# Arabidopsis thaliana Cytochrome b561 and DOMON domain-containing protein At3g07570 (At3g07570)

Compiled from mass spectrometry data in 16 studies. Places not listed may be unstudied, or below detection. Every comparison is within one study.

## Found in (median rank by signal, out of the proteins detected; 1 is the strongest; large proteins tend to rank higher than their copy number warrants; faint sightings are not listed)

• root  no. 1100 of 5700 (6 studies, 620 to 2600)
• seed  no. 1900 of 7800 (1 study)
• shoot  no. 2300 of 6100 (2 studies, 1500 to 3200)
• seedling  no. 3000 of 6100 (5 studies, 2600 to 3600)

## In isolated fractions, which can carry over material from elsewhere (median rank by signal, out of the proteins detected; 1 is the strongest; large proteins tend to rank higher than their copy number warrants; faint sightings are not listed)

• root, plasma membrane  no. 570 of 4800 (1 study)
• seed, monosomes  no. 1700 of 6300 (1 study)

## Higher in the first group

• pNHP1 line vs wild type [leaves of 28-day-old Arabidopsis thaliana plants]: 2.9-fold (n=3)
• pNHP2 line vs wild type [leaves of 28-day-old Arabidopsis thaliana plants]: 3-fold (n=3)
• heterozygous uS10c deletion vs wild type [3-day-old Arabidopsis thaliana seedlings]: 6.2-fold (n=3)
• bpg2 mutant with heterozygous uS10c deletion vs wild type [3-day-old Arabidopsis thaliana seedlings]: 8-fold (n=3)
• carbon starvation vs control with carbon [Arabidopsis thaliana Col-0 plants]: 1.5-fold (n=4)
• nitrogen starvation vs control with nitrogen [Arabidopsis thaliana Col-0 plants]: 1.5-fold (n=4)
• nitrogen starvation vs control with nitrogen, in atg8 nine-gene mutant [Arabidopsis thaliana plants]: 2-fold (n=4)

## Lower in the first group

• imbibed (48 h) vs after-ripened seeds, monosomal fraction [seeds of Arabidopsis thaliana accession Cvi-0]: 2.9-fold (n=3)
• Cvi-0 vs Col-0, imbibed seeds, monosomal fraction [seeds of Arabidopsis thaliana accession Cvi-0 vs seeds of Arabidopsis thaliana accession Col-0]: 2.8-fold (n=3)
• Cvi-0 vs Col-0, imbibed seeds, polysomal fraction [seeds of Arabidopsis thaliana accession Cvi-0 vs seeds of Arabidopsis thaliana accession Col-0]: 2-fold (n=3)